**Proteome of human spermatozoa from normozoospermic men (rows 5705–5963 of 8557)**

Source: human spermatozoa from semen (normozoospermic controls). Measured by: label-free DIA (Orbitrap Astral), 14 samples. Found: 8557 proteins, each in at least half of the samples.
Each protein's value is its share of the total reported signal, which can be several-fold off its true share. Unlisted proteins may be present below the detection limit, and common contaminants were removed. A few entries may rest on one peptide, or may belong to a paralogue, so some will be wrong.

Gene,Protein,Share (ppm),Found in
SF3A3,Splicing factor 3A subunit 3,9.1,14/14
FBLL1,RNA 2'-O-methyltransferase FBLL1,9.1,14/14
CIRBP,Cold-inducible RNA-binding protein,9.1,14/14
CDC123,Translation initiation factor eIF2 assembly protein,9.1,14/14
MRGBP,MRG/MORF4L-binding protein,9.1,14/14
AGAP3,"Arf-GAP with GTPase, ANK repeat and PH domain-containing protein 3",9.1,14/14
DZIP1,Cilium assembly protein DZIP1,9.1,13/14
METTL2B,tRNA N(3)-cytidine methyltransferase METTL2B,9.1,14/14
PRKX,cAMP-dependent protein kinase catalytic subunit PRKX,9.1,14/14
GBP4,Guanylate-binding protein 4,9,14/14
SLC50A1,Sugar transporter SWEET1,9,13/14
TMIGD3,Transmembrane domain-containing protein TMIGD3,9,14/14
MRPS2,Small ribosomal subunit protein uS2m,9,14/14
A2ML1,Alpha-2-macroglobulin-like protein 1,9,14/14
SLC30A9,"Proton-coupled zinc antiporter SLC30A9, mitochondrial",9,14/14
FERMT3,Fermitin family homolog 3,9,14/14
PRKAB2,5'-AMP-activated protein kinase subunit beta-2,9,14/14
SELENOS,Selenoprotein S,9,14/14
B3GALNT2,"UDP-GalNAc:beta-1,3-N-acetylgalactosaminyltransferase 2",9,14/14
FSTL4,Follistatin-related protein 4,9,14/14
ORM2,Alpha-1-acid glycoprotein 2,9,14/14
SALL3/SALL1,Sal-like protein 3,9,13/14
SDCBP,Syntenin-1,9,14/14
BORCS6,BLOC-1-related complex subunit 6,9,14/14
COBLL1,Cordon-bleu protein-like 1,9,14/14
AGBL5,Cytosolic carboxypeptidase-like protein 5,9,14/14
GNAZ,Guanine nucleotide-binding protein G(z) subunit alpha,9,14/14
SLC35B1,Solute carrier family 35 member B1,9,14/14
MAST2,Microtubule-associated serine/threonine-protein kinase 2,9,14/14
DBN1,Drebrin,9,14/14
MID1,E3 ubiquitin-protein ligase Midline-1,9,14/14
SERINC1,Serine incorporator 1,9,14/14
SLMAP,Sarcolemmal membrane-associated protein,9,14/14
CORO2A,Coronin-2A,9,14/14
PXMP4,Peroxisomal membrane protein 4,9,14/14
EFCAB12,EF-hand calcium-binding domain-containing protein 12,8.9,14/14
CNOT6L,CCR4-NOT transcription complex subunit 6-like,8.9,14/14
NEBL,Nebulette,8.9,12/14
RPS6KC1,Ribosomal protein S6 kinase delta-1,8.9,14/14
IFIT3,Interferon-induced protein with tetratricopeptide repeats 3,8.9,14/14
PCSK4,Proprotein convertase subtilisin/kexin type 4,8.9,14/14
NUDT19,Acyl-coenzyme A diphosphatase NUDT19,8.9,14/14
SLC52A3,"Solute carrier family 52, riboflavin transporter, member 3",8.9,14/14
NCAPD2,Condensin complex subunit 1,8.9,14/14
SIRPA,Tyrosine-protein phosphatase non-receptor type substrate 1,8.9,14/14
TGFBRAP1,Transforming growth factor-beta receptor-associated protein 1,8.9,14/14
ARHGAP17,Rho GTPase-activating protein 17,8.9,14/14
PIP5K1B,Phosphatidylinositol 4-phosphate 5-kinase type-1 beta,8.9,14/14
ANKRD16,Ankyrin repeat domain-containing protein 16,8.9,13/14
FAM227A,Protein FAM227A,8.9,14/14
PPP4R3B,Serine/threonine-protein phosphatase 4 regulatory subunit 3B,8.9,14/14
FBLN7,Fibulin-7,8.9,14/14
GBP6,Guanylate-binding protein 6,8.9,14/14
SPOCK2,Testican-2,8.9,14/14
MED18,Mediator of RNA polymerase II transcription subunit 18,8.9,14/14
ZYG11B,Protein zyg-11 homolog B,8.9,14/14
EIF5A2,Eukaryotic translation initiation factor 5A-2,8.9,14/14
MDC1,Mediator of DNA damage checkpoint protein 1,8.8,14/14
SUPT5H,Transcription elongation factor SPT5,8.8,14/14
SPAG1,Sperm-associated antigen 1,8.8,14/14
RAB19,Ras-related protein Rab-19,8.8,12/14
VIPAS39,Spermatogenesis-defective protein 39 homolog,8.8,14/14
SIAE,Sialate O-acetylesterase,8.8,14/14
ADO,2-aminoethanethiol dioxygenase,8.8,14/14
SLC35A1,CMP-sialic acid transporter,8.8,14/14
LRCH1,Leucine-rich repeat and calponin homology domain-containing protein 1,8.8,14/14
TLR2,Toll-like receptor 2,8.8,14/14
ANAPC1,Anaphase-promoting complex subunit 1,8.8,14/14
B3GALT6,"Beta-1,3-galactosyltransferase 6",8.8,14/14
TMEM143,Transmembrane protein 143,8.8,14/14
PARP4,Protein mono-ADP-ribosyltransferase PARP4,8.8,14/14
REEP3,Receptor expression-enhancing protein 3,8.8,14/14
MYO18B,Unconventional myosin-XVIIIb,8.8,14/14
ALOX5,Polyunsaturated fatty acid 5-lipoxygenase,8.8,14/14
STARD9,StAR-related lipid transfer protein 9,8.8,14/14
BCL2L2,Bcl-2-like protein 2,8.8,13/14
PERP,p53 apoptosis effector related to PMP-22,8.8,12/14
MPDZ,Multiple PDZ domain protein,8.8,14/14
SRSF9,Serine/arginine-rich splicing factor 9,8.8,14/14
NEURL4,Neuralized-like protein 4,8.8,14/14
COMMD7,COMM domain-containing protein 7,8.8,14/14
TATDN3,Deoxyribonuclease TATDN3,8.7,14/14
PABPN1,Polyadenylate-binding protein 2,8.7,14/14
CHMP4C,Charged multivesicular body protein 4c,8.7,13/14
UNC93B1,Protein unc-93 homolog B1,8.7,14/14
PDGFA,Platelet-derived growth factor subunit A,8.7,13/14
CD53,Leukocyte surface antigen CD53,8.7,10/14
CEP72,Centrosomal protein of 72 kDa,8.7,14/14
SLC9C2,Sodium/hydrogen exchanger 11,8.7,14/14
EEF2K,Eukaryotic elongation factor 2 kinase,8.7,14/14
CCDC182,Coiled-coil domain-containing protein 182,8.7,12/14
COL4A6,Collagen alpha-6(IV) chain,8.7,11/14
PDCD5,Programmed cell death protein 5,8.7,13/14
URGCP,Up-regulator of cell proliferation,8.7,14/14
XKR9,XK-related protein 9,8.7,14/14
SLC26A6,Solute carrier family 26 member 6,8.7,13/14
XYLB,Xylulose kinase,8.7,14/14
USP25,Ubiquitin carboxyl-terminal hydrolase 25,8.7,14/14
MICU2,"Calcium uptake protein 2, mitochondrial",8.7,14/14
PITPNM1,Membrane-associated phosphatidylinositol transfer protein 1,8.7,14/14
PIK3AP1,Phosphoinositide 3-kinase adapter protein 1,8.7,14/14
ITCH,E3 ubiquitin-protein ligase Itchy homolog,8.7,14/14
HRAS,GTPase HRas,8.7,14/14
MRPS17,Small ribosomal subunit protein uS17m,8.7,14/14
XPO6,Exportin-6,8.7,14/14
STARD13,StAR-related lipid transfer protein 13,8.7,14/14
SLCO2A1,Solute carrier organic anion transporter family member 2A1,8.7,12/14
DYM,Dymeclin,8.7,14/14
MRPS34,Small ribosomal subunit protein mS34,8.6,14/14
DAPK2,Death-associated protein kinase 2,8.6,14/14
DHRS4,Dehydrogenase/reductase SDR family member 4,8.6,14/14
PDLIM1,PDZ and LIM domain protein 1,8.6,14/14
ESRP1,Epithelial splicing regulatory protein 1,8.6,13/14
TMEM106B,Transmembrane protein 106B,8.6,14/14
CRNN,Cornulin,8.6,14/14
TMEM192,Transmembrane protein 192,8.6,14/14
SLC2A1,"Solute carrier family 2, facilitated glucose transporter member 1",8.6,14/14
PPP1R21,Protein phosphatase 1 regulatory subunit 21,8.6,14/14
DHX58,ATP-dependent RNA helicase DHX58,8.6,14/14
SRP9,Signal recognition particle 9 kDa protein,8.6,14/14
C7orf57,Uncharacterized protein C7orf57,8.6,13/14
NEK6,Serine/threonine-protein kinase Nek6,8.6,14/14
B9D1,B9 domain-containing protein 1,8.6,14/14
RASA2,Ras GTPase-activating protein 2,8.6,14/14
IL1RAP,Interleukin-1 receptor accessory protein,8.6,13/14
HPS3,BLOC-2 complex member HPS3,8.6,14/14
DNAAF8,Dynein axonemal assembly factor 8,8.6,14/14
TNFSF12,Tumor necrosis factor ligand superfamily member 12,8.6,14/14
PIK3CA,"Phosphatidylinositol 4,5-bisphosphate 3-kinase catalytic subunit alpha isoform",8.6,14/14
PNP,Purine nucleoside phosphorylase,8.6,14/14
FPGS,"Folylpolyglutamate synthase, mitochondrial",8.6,14/14
BCAS1,Breast carcinoma-amplified sequence 1,8.6,14/14
PFDN1,Prefoldin subunit 1,8.6,14/14
NBL1,Neuroblastoma suppressor of tumorigenicity 1,8.6,13/14
TIMM17A,Mitochondrial import inner membrane translocase subunit Tim17-A,8.6,14/14
PPP1R9A,Neurabin-1,8.5,14/14
MBTPS1,Membrane-bound transcription factor site-1 protease,8.5,14/14
MTMR1,Phosphatidylinositol-3-phosphate phosphatase MTMR1,8.5,14/14
ADISSP,Adipose-secreted signaling protein,8.5,14/14
SOS2,Son of sevenless homolog 2,8.5,14/14
VPS45,Vacuolar protein sorting-associated protein 45,8.5,14/14
TSPAN13,Tetraspanin-13,8.5,14/14
PICALM,Phosphatidylinositol-binding clathrin assembly protein,8.5,14/14
ATG4A,Cysteine protease ATG4A,8.5,14/14
B4GAT1,"Beta-1,4-glucuronyltransferase 1",8.5,14/14
STRN4,Striatin-4,8.5,14/14
GSTM4,Glutathione S-transferase Mu 4,8.5,14/14
TMEM69,Transmembrane protein 69,8.5,14/14
TGM4,Protein-glutamine gamma-glutamyltransferase 4,8.5,14/14
CDKL3,Cyclin-dependent kinase-like 3,8.5,14/14
RANBP10,Ran-binding protein 10,8.5,14/14
HIGD2A,"HIG1 domain family member 2A, mitochondrial",8.5,14/14
MKLN1,Muskelin,8.5,14/14
VASP,Vasodilator-stimulated phosphoprotein,8.5,14/14
SNAP25,Synaptosomal-associated protein 25,8.4,14/14
PRKAR2B,cAMP-dependent protein kinase type II-beta regulatory subunit,8.4,14/14
LMTK2,Serine/threonine-protein kinase LMTK2,8.4,14/14
RENBP,N-acylglucosamine 2-epimerase,8.4,14/14
CASTOR1,Cytosolic arginine sensor for mTORC1 subunit 1,8.4,14/14
REL,Proto-oncogene c-Rel,8.4,14/14
GRTP1,Growth hormone-regulated TBC protein 1,8.4,14/14
TTLL10,Inactive polyglycylase TTLL10,8.4,14/14
OTULINL,Inactive ubiquitin thioesterase OTULINL,8.4,14/14
MSH2,DNA mismatch repair protein Msh2,8.4,14/14
POLG2,DNA polymerase subunit gamma-2,8.4,14/14
MARCHF8,E3 ubiquitin-protein ligase MARCHF8,8.4,14/14
SCRN3,Secernin-3,8.4,14/14
UCK2,Uridine-cytidine kinase 2,8.4,14/14
UBE2G2,Ubiquitin-conjugating enzyme E2 G2,8.4,14/14
RANBP2,E3 SUMO-protein ligase RanBP2,8.4,14/14
SLC9B2,Sodium/hydrogen exchanger 9B2,8.4,14/14
POLD2,DNA polymerase delta subunit 2,8.4,14/14
TMED8,Protein TMED8,8.4,14/14
ORC4,Origin recognition complex subunit 4,8.4,14/14
CPOX,"Oxygen-dependent coproporphyrinogen-III oxidase, mitochondrial",8.4,13/14
PEX7,Peroxisomal targeting signal 2 receptor,8.4,14/14
CSNK1A1L,Casein kinase I isoform alpha-like,8.3,14/14
MCM3,DNA replication licensing factor MCM3,8.3,14/14
SERPINA3,Alpha-1-antichymotrypsin,8.3,14/14
TRA2A,Transformer-2 protein homolog alpha,8.3,14/14
PEX14,Peroxisomal membrane protein PEX14,8.3,14/14
ATAD3B,ATPase family AAA domain-containing protein 3B,8.3,14/14
DGAT1,Diacylglycerol O-acyltransferase 1,8.3,14/14
MEST,Mesoderm-specific transcript homolog protein,8.3,14/14
TTC4,Tetratricopeptide repeat protein 4,8.3,14/14
NEURL1,E3 ubiquitin-protein ligase NEURL1,8.3,13/14
PLEKHA1,Pleckstrin homology domain-containing family A member 1,8.3,14/14
SAC3D1,SAC3 domain-containing protein 1,8.3,13/14
LCN15,Lipocalin-15,8.3,14/14
FREM1,FRAS1-related extracellular matrix protein 1,8.3,14/14
SLC25A16,Solute carrier family 25 member 16,8.3,14/14
DHX40,Probable ATP-dependent RNA helicase DHX40,8.3,11/14
MOV10,Helicase MOV-10,8.3,14/14
R3HCC1,R3H and coiled-coil domain-containing protein 1,8.3,14/14
FEN1,Flap endonuclease 1,8.3,14/14
MICU1,"Calcium uptake protein 1, mitochondrial",8.3,14/14
MAP2K7,Dual specificity mitogen-activated protein kinase kinase 7,8.3,14/14
ST7,Suppressor of tumorigenicity 7 protein,8.3,14/14
FBL,rRNA 2'-O-methyltransferase fibrillarin,8.3,14/14
CSTF2,Cleavage stimulation factor subunit 2,8.3,14/14
APH1A,Gamma-secretase subunit APH-1A,8.3,14/14
RPA1,Replication protein A 70 kDa DNA-binding subunit,8.3,14/14
SUN1,SUN domain-containing protein 1,8.2,14/14
RPA2,Replication protein A 32 kDa subunit,8.2,14/14
EIF2D,Eukaryotic translation initiation factor 2D,8.2,14/14
CGN,Cingulin,8.2,14/14
HOOK3,Protein Hook homolog 3,8.2,14/14
MTFR1L,Mitochondrial fission regulator 1-like,8.2,14/14
DAW1,Dynein assembly factor with WD repeat domains 1,8.2,14/14
USP16,Ubiquitin carboxyl-terminal hydrolase 16,8.2,14/14
IRAK1,Interleukin-1 receptor-associated kinase 1,8.2,14/14
CCDC70,Coiled-coil domain-containing protein 70,8.2,14/14
AGO2,Protein argonaute-2,8.2,14/14
GPN3,GPN-loop GTPase 3,8.2,14/14
AFF4,AF4/FMR2 family member 4,8.2,13/14
SORL1,Sortilin-related receptor,8.2,14/14
CYB5R4,Cytochrome b5 reductase 4,8.2,14/14
LEMD3,Inner nuclear membrane protein Man1,8.2,14/14
SLC13A2,Solute carrier family 13 member 2,8.2,11/14
ADAM20,Disintegrin and metalloproteinase domain-containing protein 20,8.2,14/14
COQ6,"Ubiquinone biosynthesis monooxygenase COQ6, mitochondrial",8.2,13/14
SARM1,NAD(+) hydrolase SARM1,8.2,14/14
LRP2,Low-density lipoprotein receptor-related protein 2,8.2,14/14
WDR48,WD repeat-containing protein 48,8.2,14/14
PTPRB,Receptor-type tyrosine-protein phosphatase beta,8.2,7/14
SNRPF,Small nuclear ribonucleoprotein F,8.2,14/14
ZNG1A,Zinc-regulated GTPase metalloprotein activator 1A,8.2,13/14
AFAP1L2,Actin filament-associated protein 1-like 2,8.2,14/14
BTBD1,BTB/POZ domain-containing protein 1,8.2,13/14
CRLS1,Cardiolipin synthase (CMP-forming),8.2,14/14
FAM241A,Uncharacterized protein FAM241A,8.2,14/14
STS,Steryl-sulfatase,8.2,14/14
RPS29,Small ribosomal subunit protein uS14,8.2,14/14
RECQL,ATP-dependent DNA helicase Q1,8.1,14/14
ENTHD1,ENTH domain-containing protein 1,8.1,14/14
PIR,Pirin,8.1,14/14
NOC4L,Nucleolar complex protein 4 homolog,8.1,14/14
ZDHHC5,Palmitoyltransferase ZDHHC5,8.1,14/14
FANCD2OS,FANCD2 opposite strand protein,8.1,13/14
EEF2KMT,Protein-lysine N-methyltransferase EEF2KMT,8.1,14/14
TRAPPC6B,Trafficking protein particle complex subunit 6B,8.1,14/14
FNDC3A,Fibronectin type-III domain-containing protein 3A,8.1,14/14
PAN3,PAN2-PAN3 deadenylation complex subunit PAN3,8.1,14/14
TSSK3,Testis-specific serine/threonine-protein kinase 3,8.1,14/14
RNASE12,Probable inactive ribonuclease-like protein 12,8.1,11/14
CEP170P1,Cep170-like protein,8.1,13/14
APOB,Apolipoprotein B-100,8.1,14/14
GOLM1,Golgi membrane protein 1,8.1,14/14
MAP3K20,Mitogen-activated protein kinase kinase kinase 20,8.1,14/14
FBLN5,Fibulin-5,8.1,13/14
CEP43,Centrosomal protein 43,8.1,14/14
MGMT,Methylated-DNA--protein-cysteine methyltransferase,8.1,14/14
DENND4B,DENN domain-containing protein 4B,8.1,14/14
PKP1,Plakophilin-1,8.1,14/14
KLHDC9,Kelch domain-containing protein 9,8.1,13/14
C1R,Complement C1r subcomponent,8.1,14/14
EHF,ETS homologous factor,8.1,12/14
DENND1B,DENN domain-containing protein 1B,8,14/14
FAM185A,Protein FAM185A,8,14/14